Title: cDNA, FLJ92810, highly similar to Homo sapiens protein phosphatase 1G (formerly 2C), magnesium-dependent, gamma isoform (PPM1G), mRNA (B2R665) in Homo sapiens

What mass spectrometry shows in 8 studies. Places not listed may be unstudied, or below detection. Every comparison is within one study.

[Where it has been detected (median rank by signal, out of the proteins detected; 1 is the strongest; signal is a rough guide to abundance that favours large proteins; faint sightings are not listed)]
- T2 cells | rank 470 of 4700 (1 study)
- coronary artery smooth muscle cells | rank 1500 of 3600 (2 studies)
- hTERT-BJ-5ta fibroblasts | rank 1200 of 2300 (1 study)
- gingival fibroblasts (Homo sapiens with Human alphaherpesvirus 1) | rank 2100 of 5200 (1 study)
- craniopharyngioma | rank 2900 of 5300 (1 study)

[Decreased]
- day 12 of hepatogenic differentiation vs day 0 undifferentiated — human induced pluripotent stem cells undergoing hepatogenic differentiation — 3.5x (n=4)
- day 12 of HC3X differentiation vs day 0 undifferentiated — human induced pluripotent stem cells undergoing hepatogenic differentiation — 5.2x (n=4)
- day 20 of HC3X differentiation vs day 0 undifferentiated — human induced pluripotent stem cells undergoing hepatogenic differentiation — 4.3x (n=4)

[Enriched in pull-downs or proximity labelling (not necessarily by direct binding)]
- anti-FLAG (FLAG-TCF7L1) pull-down vs IgG control — chromatin immunoprecipitates from doxycycline-induced human H9-TCF7L1 embryonic stem cells — 14x (n=3)